TG 18:1_16:0_20:2

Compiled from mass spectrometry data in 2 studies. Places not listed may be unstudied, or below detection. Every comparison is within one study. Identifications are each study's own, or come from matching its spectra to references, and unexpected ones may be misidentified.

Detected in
- blood plasma (Homo sapiens); 1 study
- lung (Mus musculus); 1 study
- lung (Mus musculus with Mycobacterium tuberculosis); 1 study

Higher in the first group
- Alport syndrome vs healthy control, in blood plasma of adult human donors: 1.8× (n=20)
- diabetic kidney disease vs healthy control, in blood plasma of adult human donors: 1.8× (n=15)